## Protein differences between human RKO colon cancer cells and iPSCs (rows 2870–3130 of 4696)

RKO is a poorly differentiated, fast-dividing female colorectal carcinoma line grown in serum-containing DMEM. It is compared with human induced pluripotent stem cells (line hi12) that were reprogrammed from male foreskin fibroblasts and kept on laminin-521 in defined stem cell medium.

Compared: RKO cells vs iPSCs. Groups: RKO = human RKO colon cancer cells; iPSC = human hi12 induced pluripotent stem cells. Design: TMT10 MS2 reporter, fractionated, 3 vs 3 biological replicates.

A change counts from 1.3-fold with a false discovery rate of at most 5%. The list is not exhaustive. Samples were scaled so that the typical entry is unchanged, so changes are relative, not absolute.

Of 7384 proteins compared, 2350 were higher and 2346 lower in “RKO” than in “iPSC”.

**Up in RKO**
gene,accession,description,fold_change
SNX3,O60493,Sorting nexin-3,1.7×
FAM114A2,Q9NRY5,Protein FAM114A2,1.7×
VPS29,Q9UBQ0,Vacuolar protein sorting-associated protein 29,1.7×
BIRC2,Q13490,Baculoviral IAP repeat-containing protein 2,1.7×
FPGS,Q05932,"Folylpolyglutamate synthase, mitochondrial",1.7×
SNRPB2,P08579,U2 small nuclear ribonucleoprotein B'',1.7×
HMCES,Q96FZ2,Abasic site processing protein HMCES,1.7×
MPHOSPH8,Q99549,M-phase phosphoprotein 8,1.7×
DDX31,Q9H8H2,ATP-dependent DNA helicase DDX31,1.7×
MGST1,P10620,Microsomal glutathione S-transferase 1,1.7×
SEC24C,P53992,Protein transport protein Sec24C,1.7×
ARHGAP10,A1A4S6,Rho GTPase-activating protein 10,1.7×
NCBP2AS2,Q69YL0,Protein NCBP2AS2,1.7×
ARPIN,Q7Z6K5,Arpin,1.7×
RPGRIP1L,Q68CZ1,Protein fantom,1.7×
RIDA,P52758,2-iminobutanoate/2-iminopropanoate deaminase,1.7×
DAP,P51397,Death-associated protein 1,1.7×
VIRMA,Q69YN4,Protein virilizer homolog,1.7×
RARS2,Q5T160,"Probable arginine--tRNA ligase, mitochondrial",1.7×
ATE1,O95260,Arginyl-tRNA--protein transferase 1,1.7×
ALKBH1,Q13686,Nucleic acid dioxygenase ALKBH1,1.7×
NOC3L,Q8WTT2,Nucleolar complex protein 3 homolog,1.7×
SSH1,Q8WYL5,Protein phosphatase Slingshot homolog 1,1.7×
FUNDC2,Q9BWH2,FUN14 domain-containing protein 2,1.7×
AKAP11,Q9UKA4,A-kinase anchor protein 11,1.7×
CENPT,Q96BT3,Centromere protein T,1.6×
PTCD1,O75127,"Pentatricopeptide repeat-containing protein 1, mitochondrial",1.6×
COQ9,O75208,"Ubiquinone biosynthesis protein COQ9, mitochondrial",1.6×
EEF1G,P26641,Elongation factor 1-gamma,1.6×
RBL1,P28749,Retinoblastoma-like protein 1,1.6×
LRPPRC,P42704,"Leucine-rich PPR motif-containing protein, mitochondrial",1.6×
KLHDC4,Q8TBB5,Kelch domain-containing protein 4,1.6×
FOXK2,Q01167,Forkhead box protein K2,1.6×
PAN3,Q58A45,PAN2-PAN3 deadenylation complex subunit PAN3,1.6×
BLOC1S6,Q9UL45,Biogenesis of lysosome-related organelles complex 1 subunit 6,1.6×
TBC1D24,Q9ULP9,TBC1 domain family member 24,1.6×
TRMT61A,Q96FX7,tRNA (adenine(58)-N(1))-methyltransferase catalytic subunit TRMT61A,1.6×
FGFR1OP2,Q9NVK5,FGFR1 oncogene partner 2,1.6×
PITPNM1,O00562,Membrane-associated phosphatidylinositol transfer protein 1,1.6×
NEMF,O60524,Ribosome quality control complex subunit NEMF,1.6×
DNAJA1,P31689,DnaJ homolog subfamily A member 1,1.6×
SFXN2,Q96NB2,Sideroflexin-2,1.6×
UBA6,A0AVT1,Ubiquitin-like modifier-activating enzyme 6,1.6×
ZZZ3,Q8IYH5,ZZ-type zinc finger-containing protein 3,1.6×
RAD51AP1,Q96B01,RAD51-associated protein 1,1.6×
KLHL11,Q9NVR0,Kelch-like protein 11,1.6×
TMLHE,Q9NVH6,"Trimethyllysine dioxygenase, mitochondrial",1.6×
ATN1,P54259,Atrophin-1,1.6×
ITPRIP,Q8IWB1,"Inositol 1,4,5-trisphosphate receptor-interacting protein",1.6×
TRIM44,Q96DX7,Tripartite motif-containing protein 44,1.6×
TAOK3,Q9H2K8,Serine/threonine-protein kinase TAO3,1.6×
GTF2B,Q00403,Transcription initiation factor IIB,1.6×
MICALL1,Q8N3F8,MICAL-like protein 1,1.6×
GDI1,P31150,Rab GDP dissociation inhibitor alpha,1.6×
CKS2,P33552,Cyclin-dependent kinases regulatory subunit 2,1.6×
COPRS,H9KV77,Coordinator of PRMT5 and differentiation stimulator,1.6×
MTFR1,Q15390,Mitochondrial fission regulator 1,1.6×
USP47,Q96K76,Ubiquitin carboxyl-terminal hydrolase 47,1.6×
TAF2,Q6P1X5,Transcription initiation factor TFIID subunit 2,1.6×
AVL9,Q8NBF6,Late secretory pathway protein AVL9 homolog,1.6×
HM13,Q8TCT9,Signal peptide peptidase,1.6×
XPO6,Q96QU8,Exportin-6,1.6×
GALNS,P34059,N-acetylgalactosamine-6-sulfatase,1.6×
GFM1,Q96RP9,"Elongation factor G, mitochondrial",1.6×
EIF3G,O75821,Eukaryotic translation initiation factor 3 subunit G,1.6×
KLHL21,Q9UJP4,Kelch-like protein 21,1.6×
CAT,P04040,Catalase,1.6×
RNF169,Q8NCN4,E3 ubiquitin-protein ligase RNF169,1.6×
BRAT1,Q6PJG6,Integrator complex assembly factor BRAT1,1.6×
ARF5,P84085,ADP-ribosylation factor 5,1.6×
COX7B,P24311,"Cytochrome c oxidase subunit 7B, mitochondrial",1.6×
PNKD,Q8N490,Probable thioesterase PNKD,1.6×
R3HDM1,Q15032,R3H domain-containing protein 1,1.6×
PPIE,Q9UNP9,Peptidyl-prolyl cis-trans isomerase E,1.6×
NHP2,Q9NX24,H/ACA ribonucleoprotein complex subunit 2,1.6×
NDUFA6,P56556,NADH dehydrogenase [ubiquinone] 1 alpha subcomplex subunit 6,1.6×
SLC25A33/SLC25A36,Q9BSK2,Solute carrier family 25 member 33,1.6×
MCCC2,Q9HCC0,"Methylcrotonoyl-CoA carboxylase beta chain, mitochondrial",1.6×
ERGIC3,Q9Y282,Endoplasmic reticulum-Golgi intermediate compartment protein 3,1.6×
TRNT1,Q96Q11,"CCA tRNA nucleotidyltransferase 1, mitochondrial",1.6×
CYSTM1,Q9H1C7,Cysteine-rich and transmembrane domain-containing protein 1,1.6×
E2F3,O00716,Transcription factor E2F3,1.6×
VPS13C,Q709C8,Intermembrane lipid transfer protein VPS13C,1.6×
LIAT1,Q6ZQX7,Protein LIAT1,1.6×
NF2,P35240,Merlin,1.6×
DUS1L,Q6P1R4,tRNA-dihydrouridine(16/17) synthase [NAD(P)(+)]-like,1.6×
PYGL,P06737,"Glycogen phosphorylase, liver form",1.6×
NSUN4,Q96CB9,5-cytosine rRNA methyltransferase NSUN4,1.6×
TUBGCP5,Q96RT8,Gamma-tubulin complex component 5,1.6×
RTF2,Q9BY42,Replication termination factor 2,1.6×
TGFBRAP1,Q8WUH2,Transforming growth factor-beta receptor-associated protein 1,1.6×
CDC42BPA,Q5VT25,Serine/threonine-protein kinase MRCK alpha,1.6×
WDR36,Q8NI36,WD repeat-containing protein 36,1.6×
STAG1,Q8WVM7,Cohesin subunit SA-1,1.6×
PITHD1,Q9GZP4,PITH domain-containing protein 1,1.6×
TRAPPC5,Q8IUR0,Trafficking protein particle complex subunit 5,1.6×
ARHGAP45,Q92619,Rho GTPase-activating protein 45,1.6×
DPM1,O60762,Dolichol-phosphate mannosyltransferase subunit 1,1.6×
SOD2,P04179,"Superoxide dismutase [Mn], mitochondrial",1.6×
YARS2,Q9Y2Z4,"Tyrosine--tRNA ligase, mitochondrial",1.6×
RSAD1,Q9HA92,"Radical S-adenosyl methionine domain-containing protein 1, mitochondrial",1.6×
THOC6,Q86W42,THO complex subunit 6,1.6×
ZC3H3,Q8IXZ2,Zinc finger CCCH domain-containing protein 3,1.6×
NAT1,P18440,Arylamine N-acetyltransferase 1,1.6×
SGO2,Q562F6,Shugoshin 2,1.6×
RUNX2/RUNX3,Q13950,Runt-related transcription factor 2,1.6×
SEL1L,Q9UBV2,Protein sel-1 homolog 1,1.6×
OSBPL2,Q9H1P3,Oxysterol-binding protein-related protein 2,1.6×
RAB11FIP5,Q9BXF6,Rab11 family-interacting protein 5,1.6×
TIMM21,Q9BVV7,Mitochondrial import inner membrane translocase subunit Tim21,1.6×
DNAJC9,Q8WXX5,DnaJ homolog subfamily C member 9,1.6×
DENND4C,Q5VZ89,DENN domain-containing protein 4C,1.6×
ARL1,P40616,ADP-ribosylation factor-like protein 1,1.6×
MGAT4B,Q9UQ53,"Alpha-1,3-mannosyl-glycoprotein 4-beta-N-acetylglucosaminyltransferase B",1.6×
NSD3,Q9BZ95,Histone-lysine N-methyltransferase NSD3,1.6×
TANGO6,Q9C0B7,Transport and Golgi organization protein 6 homolog,1.6×
PRXL2B,Q8TBF2,Prostamide/prostaglandin F synthase,1.6×
ODR4,Q5SWX8,Protein odr-4 homolog,1.6×
NELFB,Q8WX92,Negative elongation factor B,1.6×
SYVN1,Q86TM6,E3 ubiquitin-protein ligase synoviolin,1.6×
EXOC7,Q9UPT5,Exocyst complex component 7,1.6×
ARPC1B,O15143,Actin-related protein 2/3 complex subunit 1B,1.6×
MECP2,P51608,Methyl-CpG-binding protein 2,1.6×
SOD1,P00441,Superoxide dismutase [Cu-Zn],1.6×
CMBL,Q96DG6,Carboxymethylenebutenolidase homolog,1.6×
RHEB,Q15382,GTP-binding protein Rheb,1.6×
PGGT1B,P53609,Geranylgeranyl transferase type-1 subunit beta,1.6×
TWSG1,Q9GZX9,Twisted gastrulation protein homolog 1,1.6×
AGL,P35573,Glycogen debranching enzyme,1.6×
NDUFS3,O75489,"NADH dehydrogenase [ubiquinone] iron-sulfur protein 3, mitochondrial",1.6×

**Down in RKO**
gene,accession,protein_name,fold_change
NSDHL,Q15738,"Sterol-4-alpha-carboxylate 3-dehydrogenase, decarboxylating",1.7×
NOLC1,Q14978,Nucleolar and coiled-body phosphoprotein 1,1.7×
ARHGAP32/ARHGAP33,A7KAX9,Rho GTPase-activating protein 32,1.7×
AHDC1,Q5TGY3,Transcription factor Gibbin,1.7×
LMNB1,P20700,Lamin-B1,1.7×
MSL1,Q68DK7,Male-specific lethal 1 homolog,1.7×
PARP2,Q9UGN5,Poly [ADP-ribose] polymerase 2,1.7×
ABRAXAS1,Q6UWZ7,BRCA1-A complex subunit Abraxas 1,1.7×
COA1,Q9GZY4,Cytochrome c oxidase assembly factor 1 homolog,1.7×
OSBPL9,Q96SU4,Oxysterol-binding protein-related protein 9,1.7×
RAB4B,P61018,Ras-related protein Rab-4B,1.7×
TBC1D30,Q9Y2I9,TBC1 domain family member 30,1.7×
KANSL3,Q9P2N6,KAT8 regulatory NSL complex subunit 3,1.7×
ZNF845/ZNF701,Q96IR2,Zinc finger protein 845,1.7×
CTSD,P07339,Cathepsin D,1.7×
PPOX,P50336,Protoporphyrinogen oxidase,1.7×
C1orf50,Q9BV19,Uncharacterized protein C1orf50,1.7×
TAF6,P49848,Transcription initiation factor TFIID subunit 6,1.7×
DAZAP1,Q96EP5,DAZ-associated protein 1,1.7×
ARHGAP1,Q07960,Rho GTPase-activating protein 1,1.7×
CHD7,Q9P2D1,Chromodomain-helicase-DNA-binding protein 7,1.7×
UPF3B,Q9BZI7,Regulator of nonsense transcripts 3B,1.7×
COBLL1,Q53SF7,Cordon-bleu protein-like 1,1.7×
RALGAPB,Q86X10,Ral GTPase-activating protein subunit beta,1.7×
SREBF2,Q12772,Sterol regulatory element-binding protein 2,1.7×
BPHL,Q86WA6,Serine hydrolase BPHL,1.7×
LIG3,P49916,DNA ligase 3,1.7×
PRMT9,Q6P2P2,Protein arginine N-methyltransferase 9,1.7×
ASH2L,Q9UBL3,Set1/Ash2 histone methyltransferase complex subunit ASH2,1.7×
SMC6,Q96SB8,Structural maintenance of chromosomes protein 6,1.7×
PEBP1,P30086,Phosphatidylethanolamine-binding protein 1,1.7×
SPTBN1,Q01082,"Spectrin beta chain, non-erythrocytic 1",1.7×
BSG,P35613,Basigin,1.7×
CENPE,Q02224,Centromere-associated protein E,1.7×
ATRX,P46100,Transcriptional regulator ATRX,1.7×
RRBP1,Q9P2E9,Ribosome-binding protein 1,1.7×
STC2,O76061,Stanniocalcin-2,1.7×
PPP3CC,P48454,Serine/threonine-protein phosphatase 2B catalytic subunit gamma isoform,1.7×
CEBPZ,Q03701,CCAAT/enhancer-binding protein zeta,1.7×
ILVBL,A1L0T0,2-hydroxyacyl-CoA lyase 2,1.7×
RBM41,Q96IZ5,RNA-binding protein 41,1.7×
AKAP8L,Q9ULX6,A-kinase anchor protein 8-like,1.7×
TAX1BP1,Q86VP1,Tax1-binding protein 1,1.7×
UBTF,E9PKP7,Nucleolar transcription factor 1,1.7×
TRAPPC10,P48553,Trafficking protein particle complex subunit 10,1.7×
PIK3C2A,O00443,Phosphatidylinositol 4-phosphate 3-kinase C2 domain-containing subunit alpha,1.7×
PDHA1,P08559,"Pyruvate dehydrogenase E1 component subunit alpha, somatic form, mitochondrial",1.7×
CEP76,Q8TAP6,Centrosomal protein of 76 kDa,1.7×
ACAA2,P42765,"3-ketoacyl-CoA thiolase, mitochondrial",1.7×
ARFIP1,P53367,Arfaptin-1,1.7×
C1orf198,Q9H425,Uncharacterized protein C1orf198,1.7×
CENPC,Q03188,Centromere protein C,1.7×
ZNF185,O15231,Zinc finger protein 185,1.7×
CCDC71,Q8IV32,Coiled-coil domain-containing protein 71,1.7×
GRAMD1B,Q3KR37,Protein Aster-B,1.7×
GUF1,Q8N442,"Translation factor GUF1, mitochondrial",1.7×
ISCA2,Q86U28,"Iron-sulfur cluster assembly 2 homolog, mitochondrial",1.7×
DENND10/DENND10P1,Q8TCE6,DENN domain-containing protein 10,1.7×
PCDHGB5,Q9Y5G0,Protocadherin gamma-B5,1.7×
SLC25A1,P53007,"Tricarboxylate transport protein, mitochondrial",1.7×
LRP8,Q14114,Low-density lipoprotein receptor-related protein 8,1.7×
DCAF11,Q8TEB1,DDB1- and CUL4-associated factor 11,1.7×
EEPD1,Q7L9B9,Endonuclease/exonuclease/phosphatase family domain-containing protein 1,1.7×
JPT2,Q9H910,Jupiter microtubule associated homolog 2,1.7×
PML,P29590,Protein PML,1.7×
QPCTL,Q9NXS2,Glutaminyl-peptide cyclotransferase-like protein,1.7×
APLP2,Q06481,Amyloid beta precursor like protein 2,1.7×
IPO5,O00410,Importin-5,1.7×
DLG5,Q8TDM6,Disks large homolog 5,1.7×
TRAFD1,O14545,TRAF-type zinc finger domain-containing protein 1,1.7×
POLD1,P28340,DNA polymerase delta catalytic subunit,1.7×
KIZ,Q2M2Z5,Centrosomal protein kizuna,1.7×
RREB1,Q92766,Ras-responsive element-binding protein 1,1.7×
RPL19,P84098,Large ribosomal subunit protein eL19,1.7×
RAB11FIP2,Q7L804,Rab11 family-interacting protein 2,1.7×
PHRF1,Q9P1Y6,PHD and RING finger domain-containing protein 1,1.7×
DNAAF5,Q86Y56,Dynein axonemal assembly factor 5,1.7×
KIF3C,O14782,Kinesin-like protein KIF3C,1.7×
EEIG2,Q5T8I3,EEIG family member 2,1.7×
CDKN1B,P46527,Cyclin-dependent kinase inhibitor 1B,1.7×
STXBP2,Q15833,Syntaxin-binding protein 2,1.7×
HNRNPLL,Q8WVV9,Heterogeneous nuclear ribonucleoprotein L-like,1.7×
ABHD17B,Q5VST6,Alpha/beta hydrolase domain-containing protein 17B,1.7×
WDFY3,Q8IZQ1,WD repeat and FYVE domain-containing protein 3,1.7×
TMED9,Q9BVK6,Transmembrane emp24 domain-containing protein 9,1.7×
TBC1D22B,Q9NU19,TBC1 domain family member 22B,1.7×
BLTP3B,A0JNW5,Bridge-like lipid transfer protein family member 3B,1.7×
KIF11,P52732,Kinesin-like protein KIF11,1.7×
NCKIPSD,Q9NZQ3,NCK-interacting protein with SH3 domain,1.7×
RIMOC1,A6NDU8,RAB7A-interacting MON1-CCZ1 complex subunit 1,1.7×
IFNGR1,P15260,Interferon gamma receptor 1,1.7×
CYP51A1,Q16850,Lanosterol 14-alpha demethylase,1.7×
PEF1,Q9UBV8,Peflin,1.7×
LGMN,Q99538,Legumain,1.7×
ATG10,Q9H0Y0,Ubiquitin-like-conjugating enzyme ATG10,1.7×
MRPL38,Q96DV4,Large ribosomal subunit protein mL38,1.7×
LRRC47,Q8N1G4,Leucine-rich repeat-containing protein 47,1.7×
KNTC1,P50748,Kinetochore-associated protein 1,1.7×
SCFD1,Q8WVM8,Sec1 family domain-containing protein 1,1.7×
TIMM13,Q9Y5L4,Mitochondrial import inner membrane translocase subunit Tim13,1.7×
PRRC2C,Q9Y520,Protein PRRC2C,1.7×
RPL11,P62913,Large ribosomal subunit protein uL5,1.7×
GLG1,Q92896,Golgi apparatus protein 1,1.7×
TTC17,Q96AE7,Tetratricopeptide repeat protein 17,1.7×
CIRBP,Q14011,Cold-inducible RNA-binding protein,1.7×
DCAF10,Q5QP82,DDB1- and CUL4-associated factor 10,1.7×
EHMT1,A0A1B0GV09,[histone H3]-lysine(9) N-methyltransferase,1.7×
AP2A1,O95782,AP-2 complex subunit alpha-1,1.7×
NAXD,Q8IW45,ATP-dependent (S)-NAD(P)H-hydrate dehydratase,1.7×
LTO1,Q8WV07,Protein LTO1 homolog,1.7×
EZR,P15311,Ezrin,1.7×
AHCY,P23526,Adenosylhomocysteinase,1.7×
BRWD3,Q6RI45,Bromodomain and WD repeat-containing protein 3,1.7×
MIB1,Q86YT6,E3 ubiquitin-protein ligase MIB1,1.7×
GRIPAP1,Q4V328,GRIP1-associated protein 1,1.7×
DYRK1A,Q13627,Dual specificity tyrosine-phosphorylation-regulated kinase 1A,1.7×
LHPP,Q9H008,Phospholysine phosphohistidine inorganic pyrophosphate phosphatase,1.7×
DKK1,O94907,Dickkopf-related protein 1,1.7×
CLN6,Q9NWW5,Ceroid-lipofuscinosis neuronal protein 6,1.7×
PQBP1,O60828,Polyglutamine-binding protein 1,1.7×
FXR1,P51114,RNA-binding protein FXR1,1.7×
WDR83,Q9BRX9,WD repeat domain-containing protein 83,1.7×
RAPH1,Q70E73,Ras-associated and pleckstrin homology domains-containing protein 1,1.7×
HIRA,P54198,Protein HIRA,1.7×
NT5DC1,Q5TFE4,5'-nucleotidase domain-containing protein 1,1.7×
MAN2B1,O00754,Lysosomal alpha-mannosidase,1.7×
PLCB3,Q01970,"1-phosphatidylinositol 4,5-bisphosphate phosphodiesterase beta-3",1.7×
WDR45,Q9Y484,WD repeat domain phosphoinositide-interacting protein 4,1.7×
WDR59,Q6PJI9,GATOR2 complex protein WDR59,1.7×
SEMG1/SEMG2,P04279,Semenogelin-1,1.7×
PDXDC1,Q6P996,Pyridoxal-dependent decarboxylase domain-containing protein 1,1.7×